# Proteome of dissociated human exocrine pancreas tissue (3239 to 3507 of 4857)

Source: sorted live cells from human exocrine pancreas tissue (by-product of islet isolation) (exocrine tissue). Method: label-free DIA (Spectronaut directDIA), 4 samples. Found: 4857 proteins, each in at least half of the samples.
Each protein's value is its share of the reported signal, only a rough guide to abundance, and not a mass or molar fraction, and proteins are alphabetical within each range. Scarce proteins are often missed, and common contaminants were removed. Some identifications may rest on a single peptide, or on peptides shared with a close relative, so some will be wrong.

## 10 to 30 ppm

| Gene name | Protein id | Description |
| --- | --- | --- |
| ABCC1 | P33527 | Multidrug resistance-associated protein 1 |
| ACOT8 | O14734 | Acyl-coenzyme A thioesterase 8 |
| ACSF2 | Q96CM8 | Medium-chain acyl-CoA ligase ACSF2, mitochondrial |
| ADI1 | Q9BV57 | Acireductone dioxygenase |
| ADK | P55263 | Adenosine kinase |
| AFMID | Q63HM1 | Kynurenine formamidase |
| AKAP13 | Q12802 | A-kinase anchor protein 13 |
| AKAP8 | O43823 | A-kinase anchor protein 8 |
| ALOX5 | P09917 | Polyunsaturated fatty acid 5-lipoxygenase |
| ANAPC4 | Q9UJX5 | Anaphase-promoting complex subunit 4 |
| ANKRD29 | Q8N6D5 | Ankyrin repeat domain-containing protein 29 |
| AP2A1 | O95782 | AP-2 complex subunit alpha-1 |
| AP2A2 | O94973 | AP-2 complex subunit alpha-2 |
| ASCC2 | Q9H1I8 | Activating signal cointegrator 1 complex subunit 2 |
| ATL2 | Q8NHH9 | Atlastin-2 |
| ATP6V1H | Q9UI12 | V-type proton ATPase subunit H |
| ATP8B1 | O43520 | Phospholipid-transporting ATPase IC |
| BAG3 | O95817 | BAG family molecular chaperone regulator 3 |
| BAIAP2L1 | Q9UHR4 | BAR/IMD domain-containing adapter protein 2-like 1 |
| BLOC1S4 | Q9NUP1 | Biogenesis of lysosome-related organelles complex 1 subunit 4 |
| BORCS6 | Q96GS4 | BLOC-1-related complex subunit 6 |
| BORCS7 | Q96B45 | BLOC-1-related complex subunit 7 |
| BRD4 | O60885 | Bromodomain-containing protein 4 |
| C17orf75 | Q9HAS0 | Protein Njmu-R1 |
| C18orf32 | Q8TCD1 | UPF0729 protein C18orf32 |
| CAPS | Q13938 | Calcyphosin |
| CCDC134 | Q9H6E4 | Coiled-coil domain-containing protein 134 |
| CCNK | O75909 | Cyclin-K |
| CD151 | P48509 | CD151 antigen |
| CD74 | P04233 | HLA class II histocompatibility antigen gamma chain |
| CD82 | P27701 | CD82 antigen |
| CDC16 | Q13042 | Cell division cycle protein 16 homolog |
| CDC27 | P30260 | Cell division cycle protein 27 homolog |
| CDC42BPA | Q5VT25 | Serine/threonine-protein kinase MRCK alpha |
| CDKN2AIPNL | Q96HQ2 | CDKN2AIP N-terminal-like protein |
| CENPV | Q7Z7K6 | Centromere protein V |
| CERT1 | Q9Y5P4 | Ceramide transfer protein |
| CHMP3 | Q9Y3E7 | Charged multivesicular body protein 3 |
| CHUK | O15111 | Inhibitor of nuclear factor kappa-B kinase subunit alpha |
| CLASP2 | O75122 | CLIP-associating protein 2 |
| CMTR1 | Q8N1G2 | Cap-specific mRNA (nucleoside-2'-O-)-methyltransferase 1 |
| CNOT3 | O75175 | CCR4-NOT transcription complex subunit 3 |
| CNOT7 | Q9UIV1 | CCR4-NOT transcription complex subunit 7 |
| CNOT9 | Q92600 | CCR4-NOT transcription complex subunit 9 |
| CNTRL | Q7Z7A1 | Centriolin |
| COG3 | Q96JB2 | Conserved oligomeric Golgi complex subunit 3 |
| COMMD2 | Q86X83 | COMM domain-containing protein 2 |
| COQ7 | Q99807 | NADPH-dependent 3-demethoxyubiquinone 3-hydroxylase, mitochondrial |
| CORO7 | P57737 | Coronin-7 |
| CRACR2B | Q8N4Y2 | EF-hand calcium-binding domain-containing protein 4A |
| CRBN | Q96SW2 | Protein cereblon |
| CRNKL1 | Q9BZJ0 | Crooked neck-like protein 1 |
| CSK | P41240 | Tyrosine-protein kinase CSK |
| CWC15 | Q9P013 | Spliceosome-associated protein CWC15 homolog |
| CWC27 | Q6UX04 | Spliceosome-associated protein CWC27 homolog |
| CYBB | P04839 | NADPH oxidase 2 |
| DCAF7 | P61962 | DDB1- and CUL4-associated factor 7 |
| DCTN5 | Q9BTE1 | Dynactin subunit 5 |
| DCUN1D1 | Q96GG9 | DCN1-like protein 1 |
| DENND2D | Q9H6A0 | DENN domain-containing protein 2D |
| DHRS7B | Q6IAN0 | Dehydrogenase/reductase SDR family member 7B |
| DIAPH2 | O60879 | Protein diaphanous homolog 2 |
| DIMT1 | Q9UNQ2 | Dimethyladenosine transferase |
| DIS3 | Q9Y2L1 | Exosome complex exonuclease RRP44 |
| DMAC2L | Q99766 | ATP synthase subunit s, mitochondrial |
| DMGDH | Q9UI17 | Dimethylglycine dehydrogenase, mitochondrial |
| DNAJC7 | Q99615 | DnaJ homolog subfamily C member 7 |
| DRAP1 | Q14919 | Dr1-associated corepressor |
| DSC2 | Q02487 | Desmocollin-2 |
| EBP | Q15125 | 3-beta-hydroxysteroid-Delta(8),Delta(7)-isomerase |
| EDEM3 | Q9BZQ6 | ER degradation-enhancing alpha-mannosidase-like protein 3 |
| EGLN1 | Q9GZT9 | Egl nine homolog 1 |
| ELP1 | O95163 | Elongator complex protein 1 |
| ELP2 | Q6IA86 | Elongator complex protein 2 |
| EMC8 | O43402 | ER membrane protein complex subunit 8 |
| ERG28 | Q9UKR5 | Ergosterol biosynthetic protein 28 homolog |
| ESRP1 | Q6NXG1 | Epithelial splicing regulatory protein 1 |
| ESRP2 | Q9H6T0 | Epithelial splicing regulatory protein 2 |
| EXOC3 | O60645 | Exocyst complex component 3 |
| EXOSC2 | Q13868 | Exosome complex component RRP4 |
| EXOSC7 | Q15024 | Exosome complex component RRP42 |
| FAAH | O00519 | Fatty-acid amide hydrolase 1 |
| FAM174B | Q3ZCQ3 | Membrane protein FAM174B |
| FAM177A1 | Q8N128 | Protein FAM177A1 |
| FBXL8 | Q96CD0 | F-box/LRR-repeat protein 8 |
| FDFT1 | P37268 | Squalene synthase |
| FGD4 | Q96M96 | FYVE, RhoGEF and PH domain-containing protein 4 |
| FIP1L1 | Q6UN15 | Pre-mRNA 3'-end-processing factor FIP1 |
| FOSB | P53539 | Protein FosB |
| FUCA2 | Q9BTY2 | Plasma alpha-L-fucosidase |
| GAPVD1 | Q14C86 | GTPase-activating protein and VPS9 domain-containing protein 1 |
| GBP2 | P32456 | Guanylate-binding protein 2 |
| GEMIN5 | Q8TEQ6 | Gem-associated protein 5 |
| GET4 | Q7L5D6 | Golgi to ER traffic protein 4 homolog |
| GLT8D1 | Q68CQ7 | Glycosyltransferase 8 domain-containing protein 1 |
| GNAQ | P50148 | Guanine nucleotide-binding protein G(q) subunit alpha |
| GOPC | Q9HD26 | Golgi-associated PDZ and coiled-coil motif-containing protein |
| GOSR2 | O14653 | Golgi SNAP receptor complex member 2 |
| GSTA2 | P09210 | Glutathione S-transferase A2 |
| GYS1 | P13807 | Glycogen [starch] synthase, muscle |
| HCLS1 | P14317 | Hematopoietic lineage cell-specific protein |
| HDAC2 | Q92769 | Histone deacetylase 2 |
| HDAC6 | Q9UBN7 | Protein deacetylase HDAC6 |
| HEATR3 | Q7Z4Q2 | HEAT repeat-containing protein 3 |
| HECTD3 | Q5T447 | E3 ubiquitin-protein ligase HECTD3 |
| HERPUD1 | Q15011 | Homocysteine-responsive endoplasmic reticulum-resident ubiquitin-like domain member 1 protein |
| HEXIM1 | O94992 | Protein HEXIM1 |
| HGD | Q93099 | Homogentisate 1,2-dioxygenase |
| HGS | O14964 | Hepatocyte growth factor-regulated tyrosine kinase substrate |
| HIP1 | O00291 | Huntingtin-interacting protein 1 |
| HLA-C | P10321 | HLA class I histocompatibility antigen, C alpha chain |
| HMGN5 | P82970 | High mobility group nucleosome-binding domain-containing protein 5 |
| HMOX1 | P09601 | Heme oxygenase 1 |
| HSPA14 | Q0VDF9 | Heat shock 70 kDa protein 14 |
| HVCN1 | Q96D96 | Voltage-gated hydrogen channel 1 |
| IKBIP | Q70UQ0 | Inhibitor of nuclear factor kappa-B kinase-interacting protein |
| INTS11 | Q5TA45 | Integrator complex subunit 11 |
| INTS2 | Q9H0H0 | Integrator complex subunit 2 |
| INTS7 | Q9NVH2 | Integrator complex subunit 7 |
| IPO7 | O95373 | Importin-7 |
| ITGAV | P06756 | Integrin alpha-V |
| ITPA | Q9BY32 | Inosine triphosphate pyrophosphatase |
| JAK1 | P23458 | Tyrosine-protein kinase JAK1 |
| JMJD6 | Q6NYC1 | Bifunctional arginine demethylase and lysyl-hydroxylase JMJD6 |
| JUNB | P17275 | Transcription factor JunB |
| KCNJ5 | P48544 | G protein-activated inward rectifier potassium channel 4 |
| KLC3 | Q6P597 | Kinesin light chain 3 |
| KPNA1 | P52294 | Importin subunit alpha-5 |
| KPNA4 | O00629 | Importin subunit alpha-3 |
| L2HGDH | Q9H9P8 | L-2-hydroxyglutarate dehydrogenase, mitochondrial |
| LARP1B | Q659C4 | La-related protein 1B |
| LRCH4 | O75427 | Leucine-rich repeat and calponin homology domain-containing protein 4 |
| LRG1 | P02750 | Leucine-rich alpha-2-glycoprotein |
| M6PR | P20645 | Cation-dependent mannose-6-phosphate receptor |
| MAN1B1 | Q9UKM7 | Endoplasmic reticulum mannosyl-oligosaccharide 1,2-alpha-mannosidase |
| MAP2K4 | P45985 | Dual specificity mitogen-activated protein kinase kinase 4 |
| MAP3K7 | O43318 | Mitogen-activated protein kinase kinase kinase 7 |
| MBD2 | Q9UBB5 | Methyl-CpG-binding domain protein 2 |
| MDP1 | Q86V88 | Magnesium-dependent phosphatase 1 |
| MECR | Q9BV79 | Enoyl-[acyl-carrier-protein] reductase, mitochondrial |
| MED15 | Q96RN5 | Mediator of RNA polymerase II transcription subunit 15 |
| MEPCE | Q7L2J0 | 7SK snRNA methylphosphate capping enzyme |
| METTL3 | Q86U44 | N(6)-adenosine-methyltransferase catalytic subunit METTL3 |
| MLF2 | Q15773 | Myeloid leukemia factor 2 |
| MLST8 | Q9BVC4 | Target of rapamycin complex subunit LST8 |
| MMAA | Q8IVH4 | Methylmalonic aciduria type A protein, mitochondrial |
| MNDA | P41218 | Myeloid cell nuclear differentiation antigen |
| MPHOSPH8 | Q99549 | M-phase phosphoprotein 8 |
| MPRIP | Q6WCQ1 | Myosin phosphatase Rho-interacting protein |
| MRPL20 | Q9BYC9 | Large ribosomal subunit protein bL20m |
| MRPL21 | Q7Z2W9 | Large ribosomal subunit protein bL21m |
| MRPL44 | Q9H9J2 | Large ribosomal subunit protein mL44 |
| MRPS31 | Q92665 | Small ribosomal subunit protein mS31 |
| MRPS35 | P82673 | Small ribosomal subunit protein mS35 |
| MRPS9 | P82933 | Small ribosomal subunit protein uS9m |
| MTHFS | P49914 | 5-formyltetrahydrofolate cyclo-ligase |
| MTMR12 | Q9C0I1 | Myotubularin-related protein 12 |
| MTR | Q99707 | Methionine synthase |
| MTUS1 | Q9ULD2 | Microtubule-associated tumor suppressor 1 |
| NAA15 | Q9BXJ9 | N-alpha-acetyltransferase 15, NatA auxiliary subunit |
| NACC1 | Q96RE7 | Nucleus accumbens-associated protein 1 |
| NBN | O60934 | Nibrin |
| NEXN | Q0ZGT2 | Nexilin |
| NFS1 | Q9Y697 | Cysteine desulfurase |
| NOA1 | Q8NC60 | Nitric oxide-associated protein 1 |
| NOB1 | Q9ULX3 | RNA-binding protein NOB1 |
| NOL3 | O60936 | Nucleolar protein 3 |
| NOMO1 | Q15155 | BOS complex subunit NOMO1 |
| NRDC | O43847 | Nardilysin |
| NUB1 | Q9Y5A7 | NEDD8 ultimate buster 1 |
| NUDT12 | Q9BQG2 | NAD-capped RNA hydrolase NUDT12 |
| NUP35 | Q8NFH5 | Nucleoporin NUP35 |
| NUP50 | Q9UKX7 | Nuclear pore complex protein Nup50 |
| NUP85 | Q9BW27 | Nuclear pore complex protein Nup85 |
| OCIAD2 | Q56VL3 | OCIA domain-containing protein 2 |
| OGFR | Q9NZT2 | Opioid growth factor receptor |
| OGT | O15294 | UDP-N-acetylglucosamine--peptide N-acetylglucosaminyltransferase 110 kDa subunit |
| PARP4 | Q9UKK3 | Protein mono-ADP-ribosyltransferase PARP4 |
| PDK1 | Q15118 | [Pyruvate dehydrogenase (acetyl-transferring)] kinase isozyme 1, mitochondrial |
| PDP1 | Q9P0J1 | [Pyruvate dehydrogenase [acetyl-transferring]]-phosphatase 1, mitochondrial |
| PHYKPL | Q8IUZ5 | 5-phosphohydroxy-L-lysine phospho-lyase |
| PLD3 | Q8IV08 | 5'-3' exonuclease PLD3 |
| POLR2A | P24928 | DNA-directed RNA polymerase II subunit RPB1 |
| POM121C | A8CG34 | Nuclear envelope pore membrane protein POM 121C |
| PPFIBP1 | Q86W92 | Liprin-beta-1 |
| PPIE | Q9UNP9 | Peptidyl-prolyl cis-trans isomerase E |
| PPIG | Q13427 | Peptidyl-prolyl cis-trans isomerase G |
| PPP3CA | Q08209 | Protein phosphatase 3 catalytic subunit alpha |
| PPP4R2 | Q9NY27 | Serine/threonine-protein phosphatase 4 regulatory subunit 2 |
| PRPF3 | O43395 | U4/U6 small nuclear ribonucleoprotein Prp3 |
| PTDSS1 | P48651 | Phosphatidylserine synthase 1 |
| PTPRS | Q13332 | Receptor-type tyrosine-protein phosphatase S |
| QSOX1 | O00391 | Sulfhydryl oxidase 1 |
| RAB1B | Q9H0U4 | Ras-related protein Rab-1B |
| RAB29 | O14966 | Ras-related protein Rab-7L1 |
| RABGGTA | Q92696 | Geranylgeranyl transferase type-2 subunit alpha |
| RABGGTB | P53611 | Geranylgeranyl transferase type-2 subunit beta |
| RALB | P11234 | Ras-related protein Ral-B |
| RALGAPB | Q86X10 | Ral GTPase-activating protein subunit beta |
| RAP1GAP | P47736 | Rap1 GTPase-activating protein 1 |
| RBM26 | Q5T8P6 | RNA-binding protein 26 |
| RCL1 | Q9Y2P8 | RNA 3'-terminal phosphate cyclase-like protein |
| RELCH | Q9P260 | RAB11-binding protein RELCH |
| RFC1 | P35251 | Replication factor C subunit 1 |
| RFC5 | P40937 | Replication factor C subunit 5 |
| RHBDD2 | Q6NTF9 | Rhomboid domain-containing protein 2 |
| RIGI | O95786 | Antiviral innate immune response receptor RIG-I |
| RINT1 | Q6NUQ1 | RAD50-interacting protein 1 |
| RMDN2 | Q96LZ7 | Regulator of microtubule dynamics protein 2 |
| RPA2 | P15927 | Replication protein A 32 kDa subunit |
| RTN1 | Q16799 | Reticulon-1 |
| RTN4IP1 | Q8WWV3 | NAD(P)H oxidoreductase RTN4IP1, mitochondrial |
| S100P | P25815 | Protein S100-P |
| SBF1 | O95248 | Myotubularin-related protein 5 |
| SCO2 | O43819 | Protein SCO2 homolog, mitochondrial |
| SELENOS | Q9BQE4 | Selenoprotein S |
| SEPTIN3 | Q9UH03 | Neuronal-specific septin-3 |
| SF3B5 | Q9BWJ5 | Splicing factor 3B subunit 5 |
| SHMT1 | P34896 | Serine hydroxymethyltransferase, cytosolic |
| SLC12A7 | Q9Y666 | Solute carrier family 12 member 7 |
| SMARCA4 | P51532 | SWI/SNF-related matrix-associated actin-dependent regulator of chromatin subfamily A member 4 |
| SMARCD2 | Q92925 | SWI/SNF-related matrix-associated actin-dependent regulator of chromatin subfamily D member 2 |
| SMARCE1 | Q969G3 | SWI/SNF-related matrix-associated actin-dependent regulator of chromatin subfamily E member 1 |
| SMCHD1 | A6NHR9 | Structural maintenance of chromosomes flexible hinge domain-containing protein 1 |
| SMIM7 | Q9BQ49 | Small integral membrane protein 7 |
| SMU1 | Q2TAY7 | WD40 repeat-containing protein SMU1 |
| SPATA20 | Q8TB22 | Spermatogenesis-associated protein 20 |
| SPG7 | Q9UQ90 | Mitochondrial inner membrane m-AAA protease component paraplegin |
| SPRYD7 | Q5W111 | SPRY domain-containing protein 7 |
| SQSTM1 | Q13501 | Sequestosome-1 |
| SSH3 | Q8TE77 | Protein phosphatase Slingshot homolog 3 |
| STAG2 | Q8N3U4 | Cohesin subunit SA-2 |
| STX17 | P56962 | Syntaxin-17 |
| SUMF1 | Q8NBK3 | Formylglycine-generating enzyme |
| TAOK3 | Q9H2K8 | Serine/threonine-protein kinase TAO3 |
| TAP1 | Q03518 | Antigen peptide transporter 1 |
| TARS2 | Q9BW92 | Threonine--tRNA ligase, mitochondrial |
| TBC1D4 | O60343 | TBC1 domain family member 4 |
| THBS1 | P07996 | Thrombospondin-1 |
| THOC5 | Q13769 | THO complex subunit 5 |
| TMEM87B | Q96K49 | Transmembrane protein 87B |
| TMTC3 | Q6ZXV5 | Protein O-mannosyl-transferase TMTC3 |
| TNPO3 | Q9Y5L0 | Transportin-3 |
| TOMM20 | Q15388 | Mitochondrial import receptor subunit TOM20 homolog |
| TOR1A | O14656 | Torsin-1A |
| TOR1B | O14657 | Torsin-1B |
| TOR2A | Q5JU69 | Torsin-2A |
| TRADD | Q15628 | Tumor necrosis factor receptor type 1-associated DEATH domain protein |
| TRIP6 | Q15654 | Thyroid receptor-interacting protein 6 |
| TSPAN14 | Q8NG11 | Tetraspanin-14 |
| TSPYL4 | Q9UJ04 | Testis-specific Y-encoded-like protein 4 |
| TUBG1 | P23258 | Tubulin gamma-1 chain |
| UAP1L1 | Q3KQV9 | UDP-N-acetylhexosamine pyrophosphorylase-like protein 1 |
| UBXN6 | Q9BZV1 | UBX domain-containing protein 6 |
| UGT1A6 | P19224 | UDP-glucuronosyltransferase 1A6 |
| UQCC2 | Q9BRT2 | Ubiquinol-cytochrome c reductase complex assembly factor 2 |
| USP24 | Q9UPU5 | Ubiquitin carboxyl-terminal hydrolase 24 |
| UTP14A | Q9BVJ6 | U3 small nucleolar RNA-associated protein 14 homolog A |
| VBP1 | P61758 | Prefoldin subunit 3 |
| VIPAS39 | Q9H9C1 | Spermatogenesis-defective protein 39 homolog |
| VMA12 | Q8N511 | Vacuolar ATPase assembly protein VMA12 |
| VPS26B | Q4G0F5 | Vacuolar protein sorting-associated protein 26B |
| VPS37C | A5D8V6 | Vacuolar protein sorting-associated protein 37C |
| WDR36 | Q8NI36 | WD repeat-containing protein 36 |
| WDR5 | P61964 | WD repeat-containing protein 5 |
| XPO6 | Q96QU8 | Exportin-6 |
| YIPF1 | Q9Y548 | Protein YIPF1 |
| YIPF2 | Q9BWQ6 | Protein YIPF2 |
| ZZEF1 | O43149 | Zinc finger ZZ-type and EF-hand domain-containing protein 1 |